Protein content of healthy adult mouse hippocampus [1-353 of 3888]

Whole hippocampi were taken from healthy adult mice that served as non-diabetic controls in a study of diabetic brain disease. Proteins were extracted from the tissue, digested with trypsin and measured by label-free data-independent mass spectrometry.

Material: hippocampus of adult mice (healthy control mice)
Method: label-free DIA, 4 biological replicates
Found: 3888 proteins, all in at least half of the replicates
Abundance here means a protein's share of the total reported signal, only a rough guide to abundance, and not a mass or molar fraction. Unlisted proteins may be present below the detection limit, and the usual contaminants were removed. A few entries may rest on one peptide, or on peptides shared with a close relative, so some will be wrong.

gene	protein_name	share (ppm)	seen_in
Tuba1b	Tubulin alpha-1B chain	28000	4/4
ACTG1	Actin, cytoplasmic 2	22000	4/4
Gapdh	Glyceraldehyde-3-phosphate dehydrogenase	21000	4/4
Tubb4b	Tubulin beta-4B chain	18000	4/4
Mbp	Myelin basic protein	16000	4/4
Tubb2a	Tubulin beta-2A chain	12000	4/4
PLP1	Myelin proteolipid protein	11000	4/4
Atp1b1	Sodium/potassium-transporting ATPase subunit beta-1	9500	4/4
Pkm	Pyruvate kinase PKM	9400	4/4
Atp5f1a	ATP synthase F(1) complex subunit alpha, mitochondrial	9400	4/4
Ckb	Creatine kinase B-type	7600	4/4
Dpysl2	Dihydropyrimidinase-related protein 2	7400	4/4
Atp5f1b	ATP synthase F(1) complex catalytic subunit beta, mitochondrial	7200	4/4
Tuba4a	Tubulin alpha-4A chain	7200	4/4
Atp1a3	Sodium/potassium-transporting ATPase subunit alpha-3	7200	4/4
Mdh1	Malate dehydrogenase, cytoplasmic	6500	4/4
Cnp	2',3'-cyclic-nucleotide 3'-phosphodiesterase	6000	4/4
Ywhaz	14-3-3 protein zeta/delta	5900	4/4
Ywhab	14-3-3 protein beta/alpha	5400	4/4
Camk2a	Calcium/calmodulin-dependent protein kinase type II subunit alpha	5300	4/4
Hspa1a	Heat shock 70 kDa protein 1A	5300	4/4
Camk2b	Calcium/calmodulin-dependent protein kinase type II subunit beta	5200	4/4
Crmp1	Dihydropyrimidinase-related protein 1	5000	4/4
Hspa8	Heat shock cognate 71 kDa protein	4900	4/4
Tubb6	Tubulin beta-6 chain	4700	4/4
Slc25a4	ADP/ATP translocase 1	4700	4/4
Aldoa	Fructose-bisphosphate aldolase A	4400	4/4
Cfl1	Cofilin-1	4400	4/4
Slc25a5	ADP/ATP translocase 2	4200	4/4
Ppia	Peptidyl-prolyl cis-trans isomerase A	4000	4/4
Slc1a2	Excitatory amino acid transporter 2	3900	4/4
YWHAG	14-3-3 protein gamma	3900	4/4
Dnm1	Dynamin-1	3800	4/4
Ldha	L-lactate dehydrogenase A chain	3800	4/4
Cltc	Clathrin heavy chain 1	3800	4/4
Gnao1	Guanine nucleotide-binding protein G(o) subunit alpha	3800	4/4
Basp1	Brain acid soluble protein 1	3700	4/4
Calm1/Calm2/Calm3	Calmodulin-1	3600	4/4
Eno1	Alpha-enolase	3600	4/4
Nsf	Vesicle-fusing ATPase	3600	4/4
Thy1	Thy-1 membrane glycoprotein	3500	4/4
Syn1	Synapsin-1	3500	4/4
H4C1	Histone H4	3400	4/4
Glul	Glutamine synthetase	3400	4/4
Aco2	Aconitate hydratase, mitochondrial	3400	4/4
ACTB	Actin, cytoplasmic 1	3400	4/4
Tpi1	Triosephosphate isomerase	3300	4/4
Atp5mf	ATP synthase F(0) complex subunit f, mitochondrial	3300	4/4
Ppp3ca	Protein phosphatase 3 catalytic subunit alpha	3300	4/4
Gpm6a	Neuronal membrane glycoprotein M6-a	3300	4/4
Gnb1	Guanine nucleotide-binding protein G(I)/G(S)/G(T) subunit beta-1	3100	4/4
Mdh2	Malate dehydrogenase, mitochondrial	3100	4/4
Cs	Citrate synthase, mitochondrial	3100	4/4
Tubb3	Tubulin beta-3 chain	3100	4/4
Slc25a3	Solute carrier family 25 member 3	3100	4/4
Got1	Aspartate aminotransferase, cytoplasmic	3100	4/4
Eef1a1	Elongation factor 1-alpha 1	2900	4/4
HSP90AB1	Heat shock protein HSP 90-beta	2900	4/4
Ppp3cb	Serine/threonine-protein phosphatase 2B catalytic subunit beta isoform	2800	4/4
Acta2	Actin, aortic smooth muscle	2800	4/4
Ckmt1	Creatine kinase U-type, mitochondrial	2700	4/4
H2BC12/H2BC5/H2BC4/…	Histone H2B type 1-K	2700	4/4
Ldhb	L-lactate dehydrogenase B chain	2600	4/4
Hk1	Hexokinase-1	2600	4/4
Cntn1	Contactin-1	2500	4/4
Pgk1	Phosphoglycerate kinase 1	2500	4/4
Eno2	Gamma-enolase	2500	4/4
Mtco2	Cytochrome c oxidase subunit 2	2500	4/4
Cox4i1	Cytochrome c oxidase subunit 4 isoform 1, mitochondrial	2400	4/4
Syn2	Synapsin-2	2400	4/4
Got2	Aspartate aminotransferase, mitochondrial	2400	4/4
Gdi1	Rab GDP dissociation inhibitor alpha	2300	4/4
Stxbp1	Syntaxin-binding protein 1	2300	4/4
Atp6v1a	V-type proton ATPase catalytic subunit A	2300	4/4
Atp6v0a1	V-type proton ATPase 116 kDa subunit a 1	2300	4/4
Ywhae	14-3-3 protein epsilon	2200	4/4
Syt1	Synaptotagmin-1	2200	4/4
Tuba8	Tubulin alpha-8 chain	2200	4/4
Usp5	Ubiquitin carboxyl-terminal hydrolase 5	2200	4/4
Nme2	Nucleoside diphosphate kinase B	2200	4/4
Pebp1	Phosphatidylethanolamine-binding protein 1	2100	4/4
Rac1	Ras-related C3 botulinum toxin substrate 1	2100	4/4
Atp1a1	Sodium/potassium-transporting ATPase subunit alpha-1	2100	4/4
Ywhah	14-3-3 protein eta	2100	4/4
Mif	Macrophage migration inhibitory factor	2100	4/4
Atp6v1b2	V-type proton ATPase subunit B, brain isoform	2100	4/4
Pdhb	Pyruvate dehydrogenase E1 component subunit beta, mitochondrial	2100	4/4
Pdha1	Pyruvate dehydrogenase E1 component subunit alpha, somatic form, mitochondrial	2000	4/4
Atp6v0d1	V-type proton ATPase subunit d 1	2000	4/4
Cox6b1	Cytochrome c oxidase subunit 6B1	2000	4/4
Rps27a	Ubiquitin-ribosomal protein eS31 fusion protein	2000	4/4
Idh3a	Isocitrate dehydrogenase [NAD] subunit alpha, mitochondrial	2000	4/4
Syngr3	Synaptogyrin-3	1900	4/4
Mog	Myelin-oligodendrocyte glycoprotein	1900	4/4
Hk2	Hexokinase-2	1900	4/4
Pgam1	Phosphoglycerate mutase 1	1900	4/4
Hspe1	10 kDa heat shock protein, mitochondrial	1900	4/4
Pfn2	Profilin-2	1900	4/4
Aldoc	Fructose-bisphosphate aldolase C	1800	4/4
Ncdn	Neurochondrin	1800	4/4
Atp5pd	ATP synthase peripheral stalk subunit d, mitochondrial	1800	4/4
Prdx6	Peroxiredoxin-6	1800	4/4
Gnb2	Guanine nucleotide-binding protein G(I)/G(S)/G(T) subunit beta-2	1800	4/4
Sh3gl2	Endophilin-A1	1800	4/4
Vdac2	Non-selective voltage-gated ion channel VDAC2	1800	4/4
Syp	Synaptophysin	1800	4/4
Nptn	Neuroplastin	1800	4/4
Dynll2	Dynein light chain 2, cytoplasmic	1700	4/4
Prdx5	Peroxiredoxin-5, mitochondrial	1700	4/4
Atp5f1c	ATP synthase F(1) complex subunit gamma, mitochondrial	1700	4/4
Vdac1	Non-selective voltage-gated ion channel VDAC1	1700	4/4
Arf3	ADP-ribosylation factor 3	1700	4/4
Ppme1	Protein phosphatase methylesterase 1	1700	4/4
Ina	Alpha-internexin	1600	4/4
Cox6c	Cytochrome c oxidase subunit 6C	1600	4/4
Capzb	F-actin-capping protein subunit beta	1600	4/4
Atp1a2	Sodium/potassium-transporting ATPase subunit alpha-2	1600	4/4
Rab3a	Ras-related protein Rab-3A	1600	4/4
Dnm3	Dynamin-3	1600	4/4
Sod1	Superoxide dismutase [Cu-Zn]	1600	4/4
Prdx2	Peroxiredoxin-2	1600	4/4
Tubb5	Tubulin beta-5 chain	1500	4/4
Tubb4a	Tubulin beta-4A chain	1500	4/4
Sncb	Beta-synuclein	1500	4/4
Sptan1	Spectrin alpha chain, non-erythrocytic 1	1500	4/4
Arpc4	Actin-related protein 2/3 complex subunit 4	1500	4/4
Gdi2	Rab GDP dissociation inhibitor beta	1500	4/4
Mink1	Misshapen-like kinase 1	1500	4/4
Gpi	Glucose-6-phosphate isomerase	1500	4/4
Vdac3	Non-selective voltage-gated ion channel VDAC3	1500	4/4
Crym	Ketimine reductase mu-crystallin	1500	4/4
Uqcrc1	Cytochrome b-c1 complex subunit 1, mitochondrial	1500	4/4
Cycs	Cytochrome c, somatic	1500	4/4
Gfap	Glial fibrillary acidic protein	1400	4/4
Uchl1	Ubiquitin carboxyl-terminal hydrolase isozyme L1	1400	4/4
Syngr1	Synaptogyrin-1	1400	4/4
Hnrnpa2b1	Heterogeneous nuclear ribonucleoproteins A2/B1	1400	4/4
Nefl	Neurofilament light polypeptide	1400	4/4
Slc1a3	Excitatory amino acid transporter 1	1400	4/4
HPCA	Neuron-specific calcium-binding protein hippocalcin	1400	4/4
Snca	Alpha-synuclein	1400	4/4
Map1a	Microtubule-associated protein 1A	1400	4/4
Ap2b1	AP-2 complex subunit beta	1400	4/4
Sfxn3	Sideroflexin-3	1300	4/4
Amph	Amphiphysin	1300	4/4
Ndufs1	NADH-ubiquinone oxidoreductase 75 kDa subunit, mitochondrial	1300	4/4
Hspd1	60 kDa heat shock protein, mitochondrial	1300	4/4
Atp5f1d	ATP synthase F(1) complex subunit delta, mitochondrial	1300	4/4
Mapt	Microtubule-associated protein tau	1300	4/4
Tppp	Tubulin polymerization-promoting protein	1300	4/4
Sod2	Superoxide dismutase [Mn], mitochondrial	1300	4/4
Acot7	Cytosolic acyl coenzyme A thioester hydrolase	1300	4/4
Slc17a7	Vesicular glutamate transporter 1	1300	4/4
Mal2	Protein MAL2	1300	4/4
Glo1	Lactoylglutathione lyase	1300	4/4
Dlat	Dihydrolipoyllysine-residue acetyltransferase component of pyruvate dehydrogenase complex, mitochondrial	1200	4/4
Cpne6	Copine-6	1200	4/4
Prkcg	Protein kinase C gamma type	1200	4/4
Vim	Vimentin	1200	4/4
Carmil2	Capping protein, Arp2/3 and myosin-I linker protein 2	1200	4/4
Mapk1	Mitogen-activated protein kinase 1	1200	4/4
Map2	Microtubule-associated protein 2	1100	4/4
Atp5po	ATP synthase peripheral stalk subunit OSCP, mitochondrial	1100	4/4
Sv2a	Synaptic vesicle glycoprotein 2A	1100	4/4
H2AC20/H2AC18	Histone H2A type 2-C	1100	4/4
Hspa12a	Heat shock 70 kDa protein 12A	1100	4/4
Atp5pb	ATP synthase peripheral stalk subunit b, mitochondrial	1100	4/4
Alb	Albumin	1100	4/4
Atp5me	ATP synthase F(0) complex subunit e, mitochondrial	1100	4/4
Arpc1a	Actin-related protein 2/3 complex subunit 1A	1100	4/4
Htt	Huntingtin	1100	4/4
Atp2b1	Plasma membrane calcium-transporting ATPase 1	1100	4/4
Cox5b	Cytochrome c oxidase subunit 5B, mitochondrial	1100	4/4
Ap2a1	AP-2 complex subunit alpha-1	1100	4/4
Hnrnpk	Heterogeneous nuclear ribonucleoprotein K	1100	4/4
Uqcrc2	Cytochrome b-c1 complex subunit 2, mitochondrial	1100	4/4
Cplx2	Complexin-2	1100	4/4
Fkbp1a	Peptidyl-prolyl cis-trans isomerase FKBP1A	1100	4/4
Arhgdia	Rho GDP-dissociation inhibitor 1	1000	4/4
Pfn1	Profilin-1	1000	4/4
Hsp90aa1	Heat shock protein HSP 90-alpha	1000	4/4
Snap25	Synaptosomal-associated protein 25	1000	4/4
Pygb	Glycogen phosphorylase, brain form	1000	4/4
Ncam1	Neural cell adhesion molecule 1	1000	4/4
Atp6v1e1	V-type proton ATPase subunit E 1	990	4/4
Eef1a2	Elongation factor 1-alpha 2	970	4/4
Nrgn	Neurogranin	970	4/4
Ndufa4	Cytochrome c oxidase subunit NDUFA4	960	4/4
Prdx1	Peroxiredoxin-1	960	4/4
Dbi	Acyl-CoA-binding protein	960	4/4
Gstm7	Glutathione S-transferase Mu 7	940	4/4
Ggt7	Glutathione hydrolase 7	920	4/4
Stx1b	Syntaxin-1B	920	4/4
Capza2	F-actin-capping protein subunit alpha-2	920	4/4
Ppp2ca	Serine/threonine-protein phosphatase 2A catalytic subunit alpha isoform	920	4/4
Wdr1	WD repeat-containing protein 1	920	4/4
Cyc1	Cytochrome c1, heme protein, mitochondrial	920	4/4
VCP	Transitional endoplasmic reticulum ATPase	910	4/4
Abat	4-aminobutyrate aminotransferase, mitochondrial	910	4/4
Oxct1	Succinyl-CoA:3-ketoacid coenzyme A transferase 1, mitochondrial	910	4/4
Atp2b2	Plasma membrane calcium-transporting ATPase 2	900	4/4
Vamp2	Vesicle-associated membrane protein 2	900	4/4
E0CYV9	Uncharacterized protein C4orf54 homolog	900	4/4
Ube2n	Ubiquitin-conjugating enzyme E2 N	900	4/4
Mobp	Myelin-associated oligodendrocyte basic protein	890	4/4
Ndrg2	Protein NDRG2	890	4/4
Dld	Dihydrolipoyl dehydrogenase, mitochondrial	890	4/4
Slc25a11	Mitochondrial 2-oxoglutarate/malate carrier protein	890	4/4
Glud1	Glutamate dehydrogenase 1, mitochondrial	880	4/4
Gnai1	Guanine nucleotide-binding protein G(i) subunit alpha-1	880	4/4
Hpcal4	Hippocalcin-like protein 4	870	4/4
Gstm1	Glutathione S-transferase Mu 1	870	4/4
Hspa9	Stress-70 protein, mitochondrial	870	4/4
Atp5mg	ATP synthase F(0) complex subunit g, mitochondrial	860	4/4
Ap2m1	AP-2 complex subunit mu	850	4/4
Pdia3	Protein disulfide-isomerase A3	850	4/4
Rab3d	Ras-related protein Rab-3D	830	4/4
Septin5	Septin-5	830	4/4
Ndufs3	NADH dehydrogenase [ubiquinone] iron-sulfur protein 3, mitochondrial	830	4/4
Vsnl1	Visinin-like protein 1	820	4/4
Gnai2	Guanine nucleotide-binding protein G(i) subunit alpha-2	820	4/4
Vamp1	Vesicle-associated membrane protein 1	810	4/4
Rab1b	Ras-related protein Rab-1B	790	4/4
Uqcrfs1	Cytochrome b-c1 complex subunit Rieske, mitochondrial	790	4/4
Park7	Parkinson disease protein 7 homolog	780	4/4
Ca2	Carbonic anhydrase 2	780	4/4
Cct3	T-complex protein 1 subunit gamma	780	4/4
Ly6h	Lymphocyte antigen 6H	770	4/4
Calr	Calreticulin	770	4/4
Gpm6b	Neuronal membrane glycoprotein M6-b	760	4/4
Slc25a18	Mitochondrial glutamate carrier 2	760	4/4
Suclg1	Succinate--CoA ligase [ADP/GDP-forming] subunit alpha, mitochondrial	760	4/4
Nefm	Neurofilament medium polypeptide	760	4/4
Syt5	Synaptotagmin-5	760	4/4
Cadm2	Cell adhesion molecule 2	760	4/4
Septin7	Septin-7	760	4/4
Ak1	Adenylate kinase isoenzyme 1	760	4/4
Sptbn1	Spectrin beta chain, non-erythrocytic 1	750	4/4
Omg	Oligodendrocyte-myelin glycoprotein	750	4/4
Cox5a	Cytochrome c oxidase subunit 5A, mitochondrial	750	4/4
Map2k2	Dual specificity mitogen-activated protein kinase kinase 2	740	4/4
Pacsin1	Protein kinase C and casein kinase substrate in neurons protein 1	740	4/4
Dlst	Dihydrolipoyllysine-residue succinyltransferase component of 2-oxoglutarate dehydrogenase complex, mitochondrial	740	4/4
Atp6v1g2	V-type proton ATPase subunit G 2	720	4/4
Slc3a2	Amino acid transporter heavy chain SLC3A2	720	4/4
Acat1	Acetyl-CoA acetyltransferase, mitochondrial	720	4/4
Arglu1	Arginine and glutamate-rich protein 1	720	4/4
Map1b	Microtubule-associated protein 1B	710	4/4
Bcan	Brevican core protein	710	4/4
Uba1	Ubiquitin-like modifier-activating enzyme 1	710	4/4
Gstp1	Glutathione S-transferase P 1	700	4/4
Dstn	Destrin	700	4/4
Idh3g	Isocitrate dehydrogenase [NAD] subunit gamma 1, mitochondrial	700	4/4
Tnr	Tenascin-R	700	4/4
Rab2a	Ras-related protein Rab-2A	690	4/4
Clta	Clathrin light chain A	680	4/4
Ddah1	N(G),N(G)-dimethylarginine dimethylaminohydrolase 1	680	4/4
Hspa4	Heat shock 70 kDa protein 4	680	4/4
Cct8	T-complex protein 1 subunit theta	670	4/4
Tagln3	Transgelin-3	670	4/4
Napa	Alpha-soluble NSF attachment protein	670	4/4
Rtn4	Reticulon-4	670	4/4
Tufm	Elongation factor Tu, mitochondrial	670	4/4
Pde1a	Dual specificity calcium/calmodulin-dependent 3',5'-cyclic nucleotide phosphodiesterase 1A	660	4/4
Atp1b2	Sodium/potassium-transporting ATPase subunit beta-2	660	4/4
Bcar1	Breast cancer anti-estrogen resistance protein 1	660	4/4
Rab11b	Ras-related protein Rab-11B	650	4/4
Slc25a22	Mitochondrial glutamate carrier 1	650	4/4
Ddx17	Probable ATP-dependent RNA helicase DDX17	650	4/4
Gpd2	Glycerol-3-phosphate dehydrogenase, mitochondrial	650	4/4
Cyfip1	Cytoplasmic FMR1-interacting protein 1	640	4/4
Aldh5a1	Succinate-semialdehyde dehydrogenase, mitochondrial	640	4/4
Rida	2-iminobutanoate/2-iminopropanoate deaminase	630	4/4
Uqcrb	Cytochrome b-c1 complex subunit 7	630	4/4
Ndufv2	NADH dehydrogenase [ubiquinone] flavoprotein 2, mitochondrial	630	4/4
Arpc3	Actin-related protein 2/3 complex subunit 3	630	4/4
Rab10	Ras-related protein Rab-10	630	4/4
Rtn1	Reticulon-1	620	4/4
Gria2	Glutamate receptor 2	620	4/4
Snap91	Clathrin coat assembly protein AP180	620	4/4
Necap1	Adaptin ear-binding coat-associated protein 1	620	4/4
Arpc5	Actin-related protein 2/3 complex subunit 5	610	4/4
Uqcrh	Cytochrome b-c1 complex subunit 6, mitochondrial	610	4/4
Ndufa13	NADH dehydrogenase [ubiquinone] 1 alpha subcomplex subunit 13	610	4/4
Otub1	Ubiquitin thioesterase OTUB1	610	4/4
Mag	Myelin-associated glycoprotein	610	4/4
Gstm5	Glutathione S-transferase Mu 5	610	4/4
Cpne9	Copine-9	600	4/4
Sucla2	Succinate--CoA ligase [ADP-forming] subunit beta, mitochondrial	600	4/4
Lsamp	Limbic system-associated membrane protein	600	4/4
Atp2a2	Sarcoplasmic/endoplasmic reticulum calcium ATPase 2	600	4/4
Tpm3	Tropomyosin alpha-3 chain	590	4/4
Pdxp	Chronophin	590	4/4
Add1	Alpha-adducin	590	4/4
Dnm1l	Dynamin-1-like protein	580	4/4
Ndufs2	NADH dehydrogenase [ubiquinone] iron-sulfur protein 2, mitochondrial	580	4/4
Eef2	Elongation factor 2	580	4/4
Ncan	Neurocan core protein	580	4/4
Gda	Guanine deaminase	580	4/4
PCP4	Calmodulin regulator protein PCP4	580	4/4
Mapre3	Microtubule-associated protein RP/EB family member 3	580	4/4
Cap2	Adenylyl cyclase-associated protein 2	580	4/4
Gng2	Guanine nucleotide-binding protein G(I)/G(S)/G(O) subunit gamma-2	570	4/4
Uqcrq	Cytochrome b-c1 complex subunit 8	560	4/4
Eif4a2	Eukaryotic initiation factor 4A-II	560	4/4
Atp6v1c1	V-type proton ATPase subunit C 1	560	4/4
Ptprz1	Receptor-type tyrosine-protein phosphatase zeta	560	4/4
Impa1	Inositol monophosphatase 1	560	4/4
Ap2a2	AP-2 complex subunit alpha-2	560	4/4
Camkv	CaM kinase-like vesicle-associated protein	560	4/4
Hnrnpc	Heterogeneous nuclear ribonucleoproteins C1/C2	560	4/4
Actr2	Actin-related protein 2	550	4/4
Rtn3	Reticulon-3	550	4/4
Ndufv1	NADH dehydrogenase [ubiquinone] flavoprotein 1, mitochondrial	550	4/4
Tkt	Transketolase	550	4/4
Cltb	Clathrin light chain B	550	4/4
Cyfip2	Cytoplasmic FMR1-interacting protein 2	550	4/4
Ogdh	2-oxoglutarate dehydrogenase complex component E1	550	4/4
Atp5if1	ATPase inhibitor, mitochondrial	550	4/4
Ndufa2	NADH dehydrogenase [ubiquinone] 1 alpha subcomplex subunit 2	540	4/4
Gsk3b	Glycogen synthase kinase-3 beta	540	4/4
Sdha	Succinate dehydrogenase [ubiquinone] flavoprotein subunit, mitochondrial	540	4/4
Copb1	Coatomer subunit beta	540	4/4
Ube2v1	Ubiquitin-conjugating enzyme E2 variant 1	530	4/4
Epb41l3	Band 4.1-like protein 3	530	4/4
Synj1	Synaptojanin-1	530	4/4
Nfasc	Neurofascin	530	4/4
Dpysl4	Dihydropyrimidinase-related protein 4	520	4/4
Wipf3	WAS/WASL-interacting protein family member 3	520	4/4
Phyhip	Phytanoyl-CoA hydroxylase-interacting protein	520	4/4
Slc8a2	Sodium/calcium exchanger 2	510	4/4
Slc25a12	Electrogenic aspartate/glutamate antiporter SLC25A12, mitochondrial	510	4/4
Ahcyl1	S-adenosylhomocysteine hydrolase-like protein 1	510	4/4
Atp5pf	ATP synthase peripheral stalk subunit F6, mitochondrial	510	4/4
Plpp3	Phospholipid phosphatase 3	510	4/4
Igsf8	Immunoglobulin superfamily member 8	500	4/4
Cttn	Src substrate cortactin	500	4/4
Atp6v1h	V-type proton ATPase subunit H	500	4/4
Mtatp8	ATP synthase F(0) complex subunit 8	490	4/4
Bsg	Basigin	490	4/4
Gna15	Guanine nucleotide-binding protein subunit alpha-15	490	3/4
Hnrnpa3	Heterogeneous nuclear ribonucleoprotein A3	490	4/4
Septin3	Neuronal-specific septin-3	490	4/4
Actn2	Alpha-actinin-2	490	4/4
Syngap1	Ras/Rap GTPase-activating protein SynGAP	490	4/4
Atp5mk	ATP synthase F(0) complex subunit k, mitochondrial	490	4/4
Qdpr	Dihydropteridine reductase	490	4/4
Akr1a1	Aldo-keto reductase family 1 member A1	490	4/4
Cldn11	Claudin-11	480	4/4
Bin1	Myc box-dependent-interacting protein 1	480	4/4
Palm	Paralemmin-1	480	4/4
Ran	GTP-binding nuclear protein Ran	480	4/4
Dpysl3	Dihydropyrimidinase-related protein 3	480	4/4

Cytoskeletal proteins (tubulins, actin), glycolytic enzymes and myelin components such as myelin basic protein, proteolipid protein and CNP lead the list. Neuronal proteins (CaMKII subunits, synapsin-1, dynamin-1) sit alongside astrocyte markers like glutamine synthetase and the glutamate transporter EAAT2. Values are each protein's share of total protein signal, not absolute amounts.